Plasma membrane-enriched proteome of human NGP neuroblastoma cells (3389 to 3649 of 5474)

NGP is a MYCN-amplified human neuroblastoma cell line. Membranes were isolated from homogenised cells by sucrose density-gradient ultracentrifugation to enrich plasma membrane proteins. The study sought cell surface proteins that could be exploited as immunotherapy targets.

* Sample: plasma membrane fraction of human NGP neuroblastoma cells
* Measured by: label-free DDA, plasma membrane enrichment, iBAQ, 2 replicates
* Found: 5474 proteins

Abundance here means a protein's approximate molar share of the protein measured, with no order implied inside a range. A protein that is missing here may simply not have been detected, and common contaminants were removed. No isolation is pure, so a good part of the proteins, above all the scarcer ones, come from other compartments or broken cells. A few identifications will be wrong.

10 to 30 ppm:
* COMMD10
* CSTF3
* CTU1
* DENND10P1/DENND10
* DHX29
* ELP3
* FYTTD1
* GON7
* MRPL24
* MRPL54
* NEFM
* RPP40
* SLAIN2
* SUN2
* TAMM41
* TRIM9

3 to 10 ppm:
* ABHD10
* ABHD6
* ACOT9
* ADIPOR1
* ADK
* ADNP
* AFG2B
* AGAP1
* ALDH1B1
* ANAPC4
* ANTXR1
* AP3B2
* ARHGAP17
* ARL6
* ASCC2
* ATG5
* AVL9
* BCAP29
* C1orf43
* CACNG4
* CAMK4
* CC2D2A
* CCDC12
* CCDC134
* CCDC93
* CD248
* CDC27
* CDKAL1
* CDKN2AIP
* CERS4
* CHD1L
* CHN1
* CLPTM1
* CMTM3
* CNOT3
* COASY
* COMMD1
* COMMD6
* COX15
* CPSF1
* CRCP
* CRTC2
* CSNK1E
* CTCF
* CTR9
* DHRS7B
* DHX30
* DHX33
* DHX37
* DNAJA3
* DPF2
* DRAP1
* DST
* DTNA
* DTX3L
* EBAG9
* ECI1
* EDF1
* EFL1
* EIF1AD
* EIPR1
* EPB41L5
* FAM177A1
* FAM8A1
* FARP2
* FRMD3
* FTO
* FTSJ1
* GABRB3
* GALNT6
* GCA
* GCLC
* GGCX
* GGT7
* GLT8D1
* GNE
* GNL1
* GNPDA2
* GPATCH4
* GRN
* GTF3C4
* GYG1
* GYS1
* HACL1
* HAGH
* HAUS8
* HDAC1
* HDGFL2
* HDHD2
* HMGN1
* HS6ST2
* IDS
* ILKAP
* IMPDH1
* INPP5K
* ISYNA1
* IVNS1ABP
* KCNG1
* KCNMA1
* KIAA0319L
* KIT
* KRI1
* LLGL1
* LRBA
* LRRC1
* MAN2A1
* MAPK3
* MAPK8
* MARCHF6
* MARK2
* MBOAT2
* MDC1
* MGAT1
* MICAL1
* MOSPD2
* MPV17
* MRPL1
* MRPL11
* MRPL15
* MRPL48
* MRPL9
* MRPS22
* MSH6
* MT1X/MT2A/MT1G/…
* MTHFD1L
* NCDN
* NCOA5
* NDFIP2
* NELFE
* NEO1
* NHLRC2
* NIPA1
* NLN
* NPTN
* NRDC
* NTRK3
* NUDCD3
* NUFIP2
* OGA
* ORC4
* PAK4
* PAM
* PAXBP1
* PBX1/PBX2
* PCID2
* PDGFRB
* PGM1
* PINX1
* PIP4K2C
* PLCB4
* PLXND1
* PNPT1
* POLD1
* POLR2A
* POLR3A
* PPFIBP1
* PPP4C
* PRKAB2
* PRPF38A
* PSME1
* PSMG1
* PURB
* PXYLP1
* RAMAC
* RAP1GAP2
* RBM34
* RCOR2
* REXO4
* RGS16
* RHOBTB3
* RHOU
* RNASEH2C
* RND3
* RNF130
* RNMT
* RRM1
* RSRC1
* SAAL1
* SCO2
* SESN2
* SEZ6L
* SFT2D2
* SLC25A26
* SLC25A32
* SLC25A40
* SLC37A4
* SLC44A2
* SLC4A2
* SMAP1
* SMARCD1
* SMIM13
* SNAP91
* SNCA
* SNX12
* SPPL2A
* SRGAP2
* SRRM2
* SSBP3/SSBP2
* ST6GALNAC5
* STAM2
* STK4
* STRN3
* STRN4
* SYT7
* TAB1
* TBPL1
* THBS3
* THUMPD1
* THUMPD3
* TIGAR
* TIMM10B
* TMEM108
* TMEM115
* TMEM39A
* TMEM50B
* TMEM65
* TOR2A
* TPR
* TRAPPC2B/TRAPPC2
* TRIM27
* TRIM65
* TRNT1
* TTC1
* TTI1
* TUBGCP4
* TXLNA
* TXLNG
* TXNDC9
* UBXN6
* UROD
* USE1
* USP13
* UTP11
* UTP6
* VLDLR
* WASF3
* XXYLT1
* ZC3H14
* ZDHHC4
* ZFAND1
* ZFYVE1
* ZMYM2
* ZNF346
* ZNF428
* ZRANB2